== LOC110261221, Cytochrome P450 2J2, Sus scrofa ==

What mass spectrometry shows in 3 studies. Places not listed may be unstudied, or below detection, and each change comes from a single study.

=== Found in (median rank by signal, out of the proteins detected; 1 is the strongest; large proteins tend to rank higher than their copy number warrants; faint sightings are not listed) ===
• pancreas: #1900 of 6000 (1 study)
• breast: #1200 of 2200 (1 study)
• liver: #3600 of 5600 (1 study)

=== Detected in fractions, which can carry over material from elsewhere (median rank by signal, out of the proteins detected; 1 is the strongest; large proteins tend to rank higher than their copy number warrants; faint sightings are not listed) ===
• breast, decellularized extracellular matrix: #230 of 1300 (1 study)